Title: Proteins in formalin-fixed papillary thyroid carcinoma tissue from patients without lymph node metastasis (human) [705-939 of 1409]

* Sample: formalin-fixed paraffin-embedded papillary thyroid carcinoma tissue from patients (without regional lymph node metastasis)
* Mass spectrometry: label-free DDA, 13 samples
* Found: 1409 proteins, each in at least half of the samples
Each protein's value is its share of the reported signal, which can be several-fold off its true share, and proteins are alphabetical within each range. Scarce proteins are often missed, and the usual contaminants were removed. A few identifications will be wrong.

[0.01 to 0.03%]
gene,name
A1BG,Alpha-1B-glycoprotein
ABAT,"4-aminobutyrate aminotransferase, mitochondrial"
ACADM,"Medium-chain specific acyl-CoA dehydrogenase, mitochondrial"
ACO1,Cytoplasmic aconitate hydratase
ADH5,Alcohol dehydrogenase class-3
ADRM1,Proteasomal ubiquitin receptor ADRM1
AEBP1,Adipocyte enhancer-binding protein 1
AFG3L2,Mitochondrial inner membrane m-AAA protease component AFG3L2
AIFM1,"Apoptosis-inducing factor 1, mitochondrial"
ALDH1L1,Cytosolic 10-formyltetrahydrofolate dehydrogenase
ALDOC,Fructose-bisphosphate aldolase C
AOC3,Amine oxidase [copper-containing] 3
AP1B1,AP-1 complex subunit beta-1
AP2B1,AP-2 complex subunit beta
APEH,Acylamino-acid-releasing enzyme
APEX1,DNA repair nuclease/redox regulator APEX1
APOA2,Apolipoprotein A-II
ATIC,Bifunctional purine biosynthesis protein ATIC
ATP2A2,Sarcoplasmic/endoplasmic reticulum calcium ATPase 2
ATP5IF1,"ATPase inhibitor, mitochondrial"
AUH,"Methylglutaconyl-CoA hydratase, mitochondrial"
BASP1,Brain acid soluble protein 1
BAX,Apoptosis regulator BAX
BCAP31,B-cell receptor-associated protein 31
CANX,Calnexin
CAPN2,Calpain-2 catalytic subunit
CBR3,Carbonyl reductase [NADPH] 3
CCDC47,PAT complex subunit CCDC47
CCT5,T-complex protein 1 subunit epsilon
CD74,HLA class II histocompatibility antigen gamma chain
CDC37,Hsp90 co-chaperone Cdc37
CDH1,Cadherin-1
CDH13,Cadherin-13
CHTOP,Chromatin target of PRMT1 protein
CLIC4,Chloride intracellular channel protein 4
CLTB,Clathrin light chain B
CMPK1,UMP-CMP kinase
CNN3,Calponin-3
COA3,"Cytochrome c oxidase assembly factor 3 homolog, mitochondrial"
COL12A1,Collagen alpha-1(XII) chain
COMP/THBS4,Cartilage oligomeric matrix protein
COMT,Catechol O-methyltransferase
COPA,Coatomer subunit alpha
COPB2,Coatomer subunit beta'
COPG1,Coatomer subunit gamma-1
CORO1B,Coronin-1B
COX6B1,Cytochrome c oxidase subunit 6B1
COX7A2,"Cytochrome c oxidase subunit 7A2, mitochondrial"
CRABP2,Cellular retinoic acid-binding protein 2
CRYAB,Alpha-crystallin B chain
CSRP1,Cysteine and glycine-rich protein 1
CTBP1,C-terminal-binding protein 1
CTNND1,Catenin delta-1
CTSG,Cathepsin G
CYB5R1,NADH-cytochrome b5 reductase 1
CYCS,Cytochrome c
DBNL,Drebrin-like protein
DCTN2,Dynactin subunit 2
DCXR,L-xylulose reductase
DDB1,DNA damage-binding protein 1
DDX39B/DDX39A,Spliceosome RNA helicase DDX39B
DHRS7,Dehydrogenase/reductase SDR family member 7
DHX9,ATP-dependent RNA helicase A
DIABLO,Diablo IAP-binding mitochondrial protein
DNAJC8,DnaJ homolog subfamily C member 8
DNASE2,Deoxyribonuclease-2-alpha
DNM2,Dynamin-2
DNPEP,Aspartyl aminopeptidase
DNPH1,5-hydroxymethyl-dUMP N-hydrolase
DPM1,Dolichol-phosphate mannosyltransferase subunit 1
DPP3,Dipeptidyl peptidase 3
DPP4,Dipeptidyl peptidase 4
DPY30,Protein dpy-30 homolog
DUT,"Deoxyuridine 5'-triphosphate nucleotidohydrolase, mitochondrial"
ECHDC2,"Enoyl-CoA hydratase domain-containing protein 2, mitochondrial"
EEF1B2,Elongation factor 1-beta
EHD2,EH domain-containing protein 2
EIF1AX/EIF1AY,"Eukaryotic translation initiation factor 1A, X-chromosomal"
EIF3A,Eukaryotic translation initiation factor 3 subunit A
EIF3B,Eukaryotic translation initiation factor 3 subunit B
EIF3C/EIF3CL,Eukaryotic translation initiation factor 3 subunit C
EIF3E,Eukaryotic translation initiation factor 3 subunit E
EIF3F,Eukaryotic translation initiation factor 3 subunit F
EIF3I,Eukaryotic translation initiation factor 3 subunit I
EIF4H,Eukaryotic translation initiation factor 4H
EIF6,Eukaryotic translation initiation factor 6
EPRS1,Bifunctional glutamate/proline--tRNA ligase
ERAP1,Endoplasmic reticulum aminopeptidase 1
ERGIC1,Endoplasmic reticulum-Golgi intermediate compartment protein 1
ERLIN2,Erlin-2
ESYT1,Extended synaptotagmin-1
FAH,Fumarylacetoacetase
FARP1,"FERM, ARHGEF and pleckstrin domain-containing protein 1"
FARSB,Phenylalanine--tRNA ligase beta subunit
FLNB,Filamin-B
FTL,Ferritin light chain
FUCA1,Tissue alpha-L-fucosidase
GGT5,Glutathione hydrolase 5 proenzyme
GLRX,Glutaredoxin-1
GNAS,Guanine nucleotide-binding protein G(s) subunit alpha isoforms XLas
GNB2,Guanine nucleotide-binding protein G(I)/G(S)/G(T) subunit beta-2
GNPDA1,Glucosamine-6-phosphate deaminase 1
GPD2,"Glycerol-3-phosphate dehydrogenase, mitochondrial"
GRB2,Growth factor receptor-bound protein 2
GSTM2,Glutathione S-transferase Mu 2
HACD3,Very-long-chain (3R)-3-hydroxyacyl-CoA dehydratase 3
HADH,"Hydroxyacyl-coenzyme A dehydrogenase, mitochondrial"
HDLBP,Vigilin
HIBCH,"3-hydroxyisobutyryl-CoA hydrolase, mitochondrial"
HMGA1,High mobility group protein HMG-I/HMG-Y
HMGB2,High mobility group protein B2
HMGCL,"Hydroxymethylglutaryl-CoA lyase, mitochondrial"
HNRNPDL,Heterogeneous nuclear ribonucleoprotein D-like
HNRNPUL2,Heterogeneous nuclear ribonucleoprotein U-like protein 2
HPRT1,Hypoxanthine-guanine phosphoribosyltransferase
HSD17B4,Peroxisomal multifunctional enzyme type 2
IST1,IST1 homolog
ITGB1,Integrin beta-1
IYD,Iodotyrosine deiodinase 1
JUP,Junction plakoglobin
KGD4,Alpha-ketoglutarate dehydrogenase component 4
LAMA5,Laminin subunit alpha-5
LAMB2,Laminin subunit beta-2
LAMC1,Laminin subunit gamma-1
LRPPRC,"Leucine-rich PPR motif-containing protein, mitochondrial"
LRRC47,Leucine-rich repeat-containing protein 47
LRRC59,Leucine-rich repeat-containing protein 59
LSM3,U6 snRNA-associated Sm-like protein LSm3
LYPLA1,Acyl-protein thioesterase 1
LYPLAL1,Lysophospholipase-like protein 1
MAPRE1,Microtubule-associated protein RP/EB family member 1
MARCKS,Myristoylated alanine-rich C-kinase substrate
ME2,"NAD-dependent malic enzyme, mitochondrial"
MECP2,Methyl-CpG-binding protein 2
MESD,LRP chaperone MESD
MOB1A/MOB1B,MOB kinase activator 1A
MPST,3-mercaptopyruvate sulfurtransferase
MRPL12,Large ribosomal subunit protein bL12m
MTDH,Protein LYRIC
MTPN,Myotrophin
MYDGF,Myeloid-derived growth factor
MYOF,Myoferlin
NDUFA2,NADH dehydrogenase [ubiquinone] 1 alpha subcomplex subunit 2
NDUFA4,Cytochrome c oxidase subunit NDUFA4
NHERF1,Na(+)/H(+) exchange regulatory cofactor NHE-RF1
NIBAN2,Protein Niban 2
NIPSNAP1,Protein NipSnap homolog 1
NIT2,Omega-amidase NIT2
NPEPPS,Puromycin-sensitive aminopeptidase
OCIAD1,OCIA domain-containing protein 1
OCIAD2,OCIA domain-containing protein 2
PAICS,Bifunctional phosphoribosylaminoimidazole carboxylase/phosphoribosylaminoimidazole succinocarboxamide synthetase
PAXX,Protein PAXX
PCK2,"Phosphoenolpyruvate carboxykinase [GTP], mitochondrial"
PCMT1,Protein-L-isoaspartate(D-aspartate) O-methyltransferase
PICALM,Phosphatidylinositol-binding clathrin assembly protein
PLD3,5'-3' exonuclease PLD3
PNP,Purine nucleoside phosphorylase
PPA1,Inorganic pyrophosphatase
PPL,Periplakin
PPP1CB,Serine/threonine-protein phosphatase PP1-beta catalytic subunit
PRMT5,Protein arginine N-methyltransferase 5
PRPS1/PRPS2,Ribose-phosphate pyrophosphokinase 1
PSMC2,26S proteasome regulatory subunit 7
PSMC5,26S proteasome regulatory subunit 8
PSMC6,26S proteasome regulatory subunit 10B
PSMD3,26S proteasome non-ATPase regulatory subunit 3
PSME2,Proteasome activator complex subunit 2
PURB,Transcriptional regulator protein Pur-beta
RAB18,Ras-related protein Rab-18
RANBP1,Ran-specific GTPase-activating protein
RARS1,"Arginine--tRNA ligase, cytoplasmic"
RCN1,Reticulocalbin-1
RHOG,Rho-related GTP-binding protein RhoG
RO60,RNA-binding protein RO60
RPL21,Large ribosomal subunit protein eL21
RPL30,Large ribosomal subunit protein eL30
RPL32,Large ribosomal subunit protein eL32
RPL9,Large ribosomal subunit protein uL6
RPS17,Small ribosomal subunit protein eS17
RPS23,Small ribosomal subunit protein uS12
RRAS,Ras-related protein R-Ras
RSU1,Ras suppressor protein 1
RUVBL1,RuvB-like 1
S100A1,Protein S100-A1
SAR1A,Small COPII coat GTPase SAR1A
SBDS,Ribosome maturation protein SBDS
SDSL,Serine dehydratase-like
SERPINC1,Antithrombin-III
SERPINF1,Pigment epithelium-derived factor
SERPINH1,Serpin H1
SF1,Splicing factor 1
SF3B2,Splicing factor 3B subunit 2
SHMT1,"Serine hydroxymethyltransferase, cytosolic"
SHMT2,"Serine hydroxymethyltransferase, mitochondrial"
SLC25A12,"Electrogenic aspartate/glutamate antiporter SLC25A12, mitochondrial"
SLC25A13,"Electrogenic aspartate/glutamate antiporter SLC25A13, mitochondrial"
SLC4A1,Band 3 anion transport protein
SNU13,NHP2-like protein 1
SNX12,Sorting nexin-12
SPCS2,Signal peptidase complex subunit 2
SPR,Sepiapterin reductase
SRSF1,Serine/arginine-rich splicing factor 1
STT3A,Dolichyl-diphosphooligosaccharide--protein glycosyltransferase subunit STT3A
STX7,Syntaxin-7
SUB1,Activated RNA polymerase II transcriptional coactivator p15
SUCLA2,"Succinate--CoA ligase [ADP-forming] subunit beta, mitochondrial"
SUCLG1,"Succinate--CoA ligase [ADP/GDP-forming] subunit alpha, mitochondrial"
SUGT1,Protein SGT1 homolog
SULT1A1/SULT1A4/SULT1A3,Sulfotransferase 1A1
TARS1,"Threonine--tRNA ligase 1, cytoplasmic"
TES,Testin
THUMPD1,THUMP domain-containing protein 1
TMED10,Transmembrane emp24 domain-containing protein 10
TMED9,Transmembrane emp24 domain-containing protein 9
TMX1,Thioredoxin-related transmembrane protein 1
TOR1AIP1,Torsin-1A-interacting protein 1
TPD52,Tumor protein D52
TPD52L2,Tumor protein D54
TPPP3,Tubulin polymerization-promoting protein family member 3
TPT1,Translationally-controlled tumor protein
TTR,Transthyretin
TUBA4A,Tubulin alpha-4A chain
TXNL1,Thioredoxin-like protein 1
UBA2,SUMO-activating enzyme subunit 2
UBLCP1,Ubiquitin-like domain-containing CTD phosphatase 1
UBQLN1,Ubiquilin-1
UGGT1,UDP-glucose:glycoprotein glucosyltransferase 1
VAMP2,Vesicle-associated membrane protein 2
VAPB,Vesicle-associated membrane protein-associated protein B/C
VASP,Vasodilator-stimulated phosphoprotein
VDAC3,Non-selective voltage-gated ion channel VDAC3
VPS35,Vacuolar protein sorting-associated protein 35
VTA1,Vacuolar protein sorting-associated protein VTA1 homolog
YBX1,Y-box-binding protein 1